At3g52240 Transcriptional regulator ATRX, Arabidopsis thaliana

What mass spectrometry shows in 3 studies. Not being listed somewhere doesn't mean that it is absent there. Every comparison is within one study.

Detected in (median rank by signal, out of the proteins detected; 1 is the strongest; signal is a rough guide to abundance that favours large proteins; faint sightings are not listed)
embryo [no. 1000 of 1900 (1 study)]
seedling [no. 3500 of 6800 (1 study)]

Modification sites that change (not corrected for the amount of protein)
T319 and/or S321 phosphorylation (AT3G52240): Arabidopsis thaliana suspension cell cultures; phosphate vs phosphate-starved: 5.6× lower (n=4)